**Protein abundance in human HMC3 microglial cells treated with DMSO vehicle [1-266 of 7982]**

HMC3 is an immortalized human microglial cell line derived from embryonic brain microglia. These are the vehicle-treated control cells from a small-molecule screen: the cells were exposed to DMSO alone for 24 hours and then analysed as whole-cell lysates.

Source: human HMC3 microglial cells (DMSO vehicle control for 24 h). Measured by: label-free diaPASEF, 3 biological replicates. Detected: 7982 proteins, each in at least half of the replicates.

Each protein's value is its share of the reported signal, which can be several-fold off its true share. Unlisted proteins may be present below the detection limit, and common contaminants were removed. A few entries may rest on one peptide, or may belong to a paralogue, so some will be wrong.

ACTG1 (Actin, cytoplasmic 2) | 1.4%
H2AX (Histone H2AX) | 0.98%
POTEI/POTEJ/ACTB/… (POTE ankyrin domain family member I) | 0.66%
VIM (Vimentin) | 0.62%
ACTB/ACTG1/ACTBL2 (Actin, cytoplasmic 1) | 0.61%
LGALS1 (Galectin-1) | 0.47%
H1-4/H1-3/H1-2 (Histone H1.4) | 0.47%
H2BK1/H2BC12L/H2BC5 (Histone H2B type 2-K1) | 0.4%
H1-5 (Histone H1.5) | 0.39%
MIF (Macrophage migration inhibitory factor) | 0.39%
P4HB (Protein disulfide-isomerase) | 0.38%
H4C1 (Histone H4) | 0.38%
TPM3/TPM2/TPM1/… (Tropomyosin alpha-3 chain) | 0.38%
HSPE1 (10 kDa heat shock protein, mitochondrial) | 0.37%
TUBA1C (Tubulin alpha-1C chain) | 0.35%
GAPDH (Glyceraldehyde-3-phosphate dehydrogenase) | 0.35%
TUBB (Tubulin beta chain) | 0.35%
ANXA2 (Annexin A2) | 0.32%
ACTN4/ACTN1 (Alpha-actinin-4) | 0.32%
PFN1 (Profilin-1) | 0.31%
HSPD1 (60 kDa heat shock protein, mitochondrial) | 0.31%
KRT8/VIM/KRT7/… (Keratin, type II cytoskeletal 8) | 0.3%
HSPA8 (Heat shock cognate 71 kDa protein) | 0.3%
CFL1/CFL2 (Cofilin-1) | 0.3%
PDIA3 (Protein disulfide-isomerase A3) | 0.3%
TUBB4A/TUBB/TUBB4B/… (Tubulin beta-4A chain) | 0.29%
H2AC21 (Histone H2A type 2-B) | 0.29%
TUBA4A/TUBA3E/TUBA1C (Tubulin alpha-4A chain) | 0.29%
RPS27A (Ubiquitin-ribosomal protein eS31 fusion protein) | 0.28%
LMNA/LMNB1/LMNB2 (Prelamin-A/C) | 0.26%
AHNAK (Neuroblast differentiation-associated protein AHNAK) | 0.26%
CALR (Calreticulin) | 0.25%
PPIA (Peptidyl-prolyl cis-trans isomerase A) | 0.24%
SRSF3 (Serine/arginine-rich splicing factor 3) | 0.24%
HNRNPA3 (Heterogeneous nuclear ribonucleoprotein A3) | 0.23%
NPM1 (Nucleophosmin) | 0.23%
HSPA5 (Endoplasmic reticulum chaperone BiP) | 0.22%
LDHA (L-lactate dehydrogenase A chain) | 0.22%
SRSF1 (Serine/arginine-rich splicing factor 1) | 0.22%
ATP5F1B (ATP synthase F(1) complex subunit beta, mitochondrial) | 0.22%
SLC25A3 (Solute carrier family 25 member 3) | 0.22%
TMED9 (Transmembrane emp24 domain-containing protein 9) | 0.22%
YWHAQ/YWHAB/SFN/… (14-3-3 protein theta) | 0.22%
ENO1 (Alpha-enolase) | 0.22%
LRRC59 (Leucine-rich repeat-containing protein 59) | 0.21%
NCL (Nucleolin) | 0.21%
ATP5F1A (ATP synthase F(1) complex subunit alpha, mitochondrial) | 0.21%
HSPA9 (Stress-70 protein, mitochondrial) | 0.21%
HSP90AA1/HSP90AB1/HSP90AA2P/… (Heat shock protein HSP 90-alpha) | 0.21%
ACTN1 (Alpha-actinin-1) | 0.21%
HNRNPA2B1 (Heterogeneous nuclear ribonucleoproteins A2/B1) | 0.21%
RPS3A (Small ribosomal subunit protein eS1) | 0.2%
DDX5/DDX17 (Probable ATP-dependent RNA helicase DDX5) | 0.2%
MYL6B/MYL6 (Myosin light chain 6B) | 0.2%
EMD (Emerin) | 0.2%
BASP1 (Brain acid soluble protein 1) | 0.2%
PRDX3 (Thioredoxin-dependent peroxide reductase, mitochondrial) | 0.2%
HNRNPA1/HNRNPA1L2 (Heterogeneous nuclear ribonucleoprotein A1) | 0.19%
HNRNPK (Heterogeneous nuclear ribonucleoprotein K) | 0.19%
KRT7 (Keratin, type II cytoskeletal 7) | 0.19%
HSP90B1 (Endoplasmin) | 0.19%
SLC25A5/SLC25A6 (ADP/ATP translocase 2) | 0.19%
TPM2/TPM1 (Tropomyosin beta chain) | 0.19%
LMNB2 (Lamin-B2) | 0.18%
TXNDC5 (Thioredoxin domain-containing protein 5) | 0.18%
RPS18 (Small ribosomal subunit protein uS13) | 0.18%
ITGB1 (Integrin beta-1) | 0.18%
HNRNPC (Heterogeneous nuclear ribonucleoproteins C1/C2) | 0.18%
LMNB1 (Lamin-B1) | 0.18%
BSG (Basigin) | 0.17%
CLTC (Clathrin heavy chain 1) | 0.17%
KRT18 (Keratin, type I cytoskeletal 18) | 0.16%
ALDOA (Fructose-bisphosphate aldolase A) | 0.16%
VDAC1 (Non-selective voltage-gated ion channel VDAC1) | 0.16%
H2BC12L/H2BC5 (Histone H2B type F-S) | 0.16%
HNRNPU (Heterogeneous nuclear ribonucleoprotein U) | 0.16%
LIMA1 (LIM domain and actin-binding protein 1) | 0.16%
HNRNPDL (Heterogeneous nuclear ribonucleoprotein D-like) | 0.16%
TPI1 (Triosephosphate isomerase) | 0.16%
RPS21 (Small ribosomal subunit protein eS21) | 0.16%
SRSF9 (Serine/arginine-rich splicing factor 9) | 0.16%
DDOST (Dolichyl-diphosphooligosaccharide--protein glycosyltransferase 48 kDa subunit) | 0.16%
ANXA5 (Annexin A5) | 0.15%
VDAC2 (Non-selective voltage-gated ion channel VDAC2) | 0.15%
TPM1 (Tropomyosin alpha-1 chain) | 0.15%
HSP90AB1 (Heat shock protein HSP 90-beta) | 0.15%
THY1 (Thy-1 membrane glycoprotein) | 0.15%
RBBP4/RBBP7 (Histone-binding protein RBBP4) | 0.15%
H1-2 (Histone H1.2) | 0.15%
MYH9 (Myosin-9) | 0.15%
PHB1 (Prohibitin 1) | 0.15%
FUS (RNA-binding protein FUS) | 0.15%
RPS20 (Small ribosomal subunit protein uS10) | 0.15%
PCBP3/PCBP2 (Poly(rC)-binding protein 3) | 0.14%
MYL6 (Myosin light polypeptide 6) | 0.14%
SNRPGP15/SNRPG (Putative small nuclear ribonucleoprotein G-like protein 15) | 0.14%
COL1A1 (Collagen alpha-1(I) chain) | 0.14%
PTBP1 (Polypyrimidine tract-binding protein 1) | 0.14%
CANX (Calnexin) | 0.14%
DDX39A/DDX39B (ATP-dependent RNA helicase DDX39A) | 0.14%
HNRNPH1 (Heterogeneous nuclear ribonucleoprotein H) | 0.14%
HNRNPM (Heterogeneous nuclear ribonucleoprotein M) | 0.14%
PLOD2 (Procollagen-lysine,2-oxoglutarate 5-dioxygenase 2) | 0.14%
PSIP1 (PC4 and SFRS1-interacting protein) | 0.14%
RHOC/RHOA (Rho-related GTP-binding protein RhoC) | 0.14%
RPS28 (Small ribosomal subunit protein eS28) | 0.14%
EEF1A2 (Elongation factor 1-alpha 2) | 0.13%
YWHAE (14-3-3 protein epsilon) | 0.13%
H2AZ1/H2AZ2 (Histone H2A.Z) | 0.13%
PLEC (Plectin) | 0.13%
HSPB1 (Heat shock protein beta-1) | 0.13%
FLNA (Filamin-A) | 0.13%
RPSA (Small ribosomal subunit protein uS2) | 0.13%
RPLP2 (Large ribosomal subunit protein P2) | 0.13%
IMMT (MICOS complex subunit MIC60) | 0.13%
GNG12 (Guanine nucleotide-binding protein G(I)/G(S)/G(O) subunit gamma-12) | 0.13%
DBN1 (Drebrin) | 0.13%
TFAM (Transcription factor A, mitochondrial) | 0.13%
PDIA6 (Protein disulfide-isomerase A6) | 0.13%
RPL31 (Large ribosomal subunit protein eL31) | 0.13%
SERPINH1 (Serpin H1) | 0.13%
TAGLN2 (Transgelin-2) | 0.13%
ANXA6 (Annexin A6) | 0.12%
HNRNPL (Heterogeneous nuclear ribonucleoprotein L) | 0.12%
KPNB1 (Importin subunit beta-1) | 0.12%
HNRNPA0 (Heterogeneous nuclear ribonucleoprotein A0) | 0.12%
RPS5 (Small ribosomal subunit protein uS7) | 0.12%
H3C1/H3-3A/H3C15 (Histone H3.1) | 0.12%
IWS1 (Protein IWS1 homolog) | 0.12%
AK4 (Adenylate kinase 4, mitochondrial) | 0.12%
PPP1CA (Serine/threonine-protein phosphatase PP1-alpha catalytic subunit) | 0.12%
XRCC5 (X-ray repair cross-complementing protein 5) | 0.12%
CD44 (CD44 antigen) | 0.12%
EEF1G (Elongation factor 1-gamma) | 0.12%
HNRNPAB (Heterogeneous nuclear ribonucleoprotein A/B) | 0.12%
CYB5B (Cytochrome b5 type B) | 0.12%
ERH (Enhancer of rudimentary homolog) | 0.12%
SNRPE (Small nuclear ribonucleoprotein E) | 0.12%
NPEPPS (Puromycin-sensitive aminopeptidase) | 0.12%
PCBP1 (Poly(rC)-binding protein 1) | 0.12%
TMPO (Lamina-associated polypeptide 2, isoform alpha) | 0.12%
MATR3 (Matrin-3) | 0.12%
RPS12 (Small ribosomal subunit protein eS12) | 0.12%
RPL19 (Large ribosomal subunit protein eL19) | 0.12%
PGK1/PGK2 (Phosphoglycerate kinase 1) | 0.11%
STOML2 (Stomatin-like protein 2, mitochondrial) | 0.11%
TUBAL3/TUBA4A/TUBA1C (Tubulin alpha chain-like 3) | 0.11%
PKM (Pyruvate kinase PKM) | 0.11%
RPS14 (Small ribosomal subunit protein uS11) | 0.11%
PDIA4 (Protein disulfide-isomerase A4) | 0.11%
HNRNPF (Heterogeneous nuclear ribonucleoprotein F) | 0.11%
YWHAZ (14-3-3 protein zeta/delta) | 0.11%
U2AF1 (Splicing factor U2AF 35 kDa subunit) | 0.11%
CAV1 (Caveolin-1) | 0.11%
GNAI2 (Guanine nucleotide-binding protein G(i) subunit alpha-2) | 0.11%
CALU (Calumenin) | 0.11%
RPN1 (Dolichyl-diphosphooligosaccharide--protein glycosyltransferase subunit 1) | 0.11%
CYB5R3 (NADH-cytochrome b5 reductase 3) | 0.11%
PPIB (Peptidyl-prolyl cis-trans isomerase B) | 0.11%
P4HA1 (Prolyl 4-hydroxylase subunit alpha-1) | 0.11%
TUBA3E/TUBA1C (Tubulin alpha-3E chain) | 0.11%
TMSB10 (Thymosin beta-10) | 0.11%
VAPB (Vesicle-associated membrane protein-associated protein B/C) | 0.11%
EZR/MSN/RDX (Ezrin) | 0.11%
RPS23 (Small ribosomal subunit protein uS12) | 0.11%
HSPA1A/HSPA1B (Heat shock 70 kDa protein 1A) | 0.11%
MT2A/MT1E/MT1X (Metallothionein-2) | 0.11%
GRPEL1 (GrpE protein homolog 1, mitochondrial) | 0.11%
EIF5A (Eukaryotic translation initiation factor 5A-1) | 0.11%
HDLBP (Vigilin) | 0.1%
CUTA (Protein CutA) | 0.1%
SRSF6 (Serine/arginine-rich splicing factor 6) | 0.1%
RPL12 (Large ribosomal subunit protein uL11) | 0.1%
CTSD (Cathepsin D) | 0.1%
ATP5IF1 (ATPase inhibitor, mitochondrial) | 0.1%
FLNB/FLNA/FLNC (Filamin-B) | 0.1%
RCN3 (Reticulocalbin-3) | 0.1%
CALD1 (Caldesmon) | 0.1%
PTMA (Prothymosin alpha) | 0.1%
KPNA2 (Importin subunit alpha-1) | 0.1%
RPLP0 (Large ribosomal subunit protein uL10) | 0.1%
TPM4 (Tropomyosin alpha-4 chain) | 0.1%
TRIM28 (Transcription intermediary factor 1-beta) | 0.1%
S100A10 (Protein S100-A10) | 0.1%
SND1 (Staphylococcal nuclease domain-containing protein 1) | 0.1%
SLC16A3 (Monocarboxylate transporter 4) | 0.1%
ERP29 (Endoplasmic reticulum resident protein 29) | 0.1%
STIP1 (Stress-induced-phosphoprotein 1) | 0.099%
KHSRP (Far upstream element-binding protein 2) | 0.099%
HSPA1L (Heat shock 70 kDa protein 1-like) | 0.098%
RPS19 (Small ribosomal subunit protein eS19) | 0.098%
H2BC20P/H2BC19P (Putative histone H2B type 2-C) | 0.098%
G3BP1 (Ras GTPase-activating protein-binding protein 1) | 0.097%
NCEH1 (Neutral cholesterol ester hydrolase 1) | 0.097%
SLC25A6 (ADP/ATP translocase 3) | 0.097%
MDH2 (Malate dehydrogenase, mitochondrial) | 0.097%
YBX1 (Y-box-binding protein 1) | 0.097%
VCP (Transitional endoplasmic reticulum ATPase) | 0.096%
RPS27/RPS27L (Small ribosomal subunit protein eS27) | 0.095%
RAB5C (Ras-related protein Rab-5C) | 0.095%
U2AF2 (Splicing factor U2AF 65 kDa subunit) | 0.094%
HNRNPD (Heterogeneous nuclear ribonucleoprotein D0) | 0.094%
DHX9 (ATP-dependent RNA helicase A) | 0.094%
SFPQ (Splicing factor, proline- and glutamine-rich) | 0.094%
CKAP4 (Cytoskeleton-associated protein 4) | 0.094%
HNRNPUL2 (Heterogeneous nuclear ribonucleoprotein U-like protein 2) | 0.093%
PGAM1 (Phosphoglycerate mutase 1) | 0.093%
MARCKS (Myristoylated alanine-rich C-kinase substrate) | 0.092%
EWSR1 (RNA-binding protein EWS) | 0.091%
EPPK1/PLEC (Epiplakin) | 0.091%
MACROH2A1 (Core histone macro-H2A.1) | 0.091%
RBMX/RBMXL1 (RNA-binding motif protein, X chromosome) | 0.09%
GANAB (Neutral alpha-glucosidase AB) | 0.09%
PCBP2 (Poly(rC)-binding protein 2) | 0.09%
PUF60 (Poly(U)-binding-splicing factor PUF60) | 0.09%
TUFM (Elongation factor Tu, mitochondrial) | 0.09%
THRAP3 (Thyroid hormone receptor-associated protein 3) | 0.089%
RTN4 (Reticulon-4) | 0.089%
SARNP (SAP domain-containing ribonucleoprotein) | 0.089%
LDHB (L-lactate dehydrogenase B chain) | 0.089%
FKBP11 (Peptidyl-prolyl cis-trans isomerase FKBP11) | 0.088%
SSR4 (Translocon-associated protein subunit delta) | 0.088%
PRKCSH (Glucosidase 2 subunit beta) | 0.088%
HMGN2 (Non-histone chromosomal protein HMG-17) | 0.088%
HMGA1 (High mobility group protein HMG-I/HMG-Y) | 0.087%
EIF4A1/EIF4A2 (Eukaryotic initiation factor 4A-I) | 0.087%
HYOU1 (Hypoxia up-regulated protein 1) | 0.087%
H3-7 (Histone H3-7) | 0.087%
XRCC6 (X-ray repair cross-complementing protein 6) | 0.087%
EIF6 (Eukaryotic translation initiation factor 6) | 0.087%
YWHAB (14-3-3 protein beta/alpha) | 0.086%
PRDX1/PRDX4 (Peroxiredoxin-1) | 0.086%
RPS4X (Small ribosomal subunit protein eS4, X isoform) | 0.085%
RPL27 (Large ribosomal subunit protein eL27) | 0.084%
RCN1 (Reticulocalbin-1) | 0.084%
DDX21 (Nucleolar RNA helicase 2) | 0.084%
SSR1 (Translocon-associated protein subunit alpha) | 0.084%
VAPA (Vesicle-associated membrane protein-associated protein A) | 0.083%
FKBP10 (Peptidyl-prolyl cis-trans isomerase FKBP10) | 0.083%
HNRNPR/SYNCRIP (Heterogeneous nuclear ribonucleoprotein R) | 0.082%
TMED10 (Transmembrane emp24 domain-containing protein 10) | 0.082%
SRSF7 (Serine/arginine-rich splicing factor 7) | 0.082%
PDLIM1 (PDZ and LIM domain protein 1) | 0.082%
RAP1B/RAP1A (Ras-related protein Rap-1b) | 0.082%
SRSF2/SRSF8 (Serine/arginine-rich splicing factor 2) | 0.082%
RPS9 (Small ribosomal subunit protein uS4) | 0.081%
RPL23 (Large ribosomal subunit protein uL14) | 0.081%
NOP58 (Nucleolar protein 58) | 0.081%
EEF1A1/EEF1A1P5 (Elongation factor 1-alpha 1) | 0.081%
ALCAM (CD166 antigen) | 0.08%
MCM3 (DNA replication licensing factor MCM3) | 0.079%
RBM3 (RNA-binding protein 3) | 0.079%
RPS7 (Small ribosomal subunit protein eS7) | 0.079%
RPL3 (Large ribosomal subunit protein uL3) | 0.079%
SNRPD2 (Small nuclear ribonucleoprotein Sm D2) | 0.078%
CALM1/CALM2/CALM3 (Calmodulin-1) | 0.078%
RPL6 (Large ribosomal subunit protein eL6) | 0.077%
RPS29 (Small ribosomal subunit protein uS14) | 0.077%
PROCR (Endothelial protein C receptor) | 0.077%
ILF3 (Interleukin enhancer-binding factor 3) | 0.077%
EEF1D (Elongation factor 1-delta) | 0.077%
MANF (Mesencephalic astrocyte-derived neurotrophic factor) | 0.077%
TOP1 (DNA topoisomerase 1) | 0.077%
RRBP1 (Ribosome-binding protein 1) | 0.077%
TXNDC12 (Thioredoxin domain-containing protein 12) | 0.076%
NONO (Non-POU domain-containing octamer-binding protein) | 0.076%

Cytoskeletal proteins (cytoplasmic actins, vimentin, tubulins, tropomyosin, profilin and cofilin) dominate the top of the list, along with core and linker histones, chaperones such as HSP60, HSC70 and BiP, and glycolytic enzymes like GAPDH and enolase. This is the profile expected for a proliferating adherent cell line. The abundance of vimentin and galectin-1 fits the mesenchymal-like character of this line.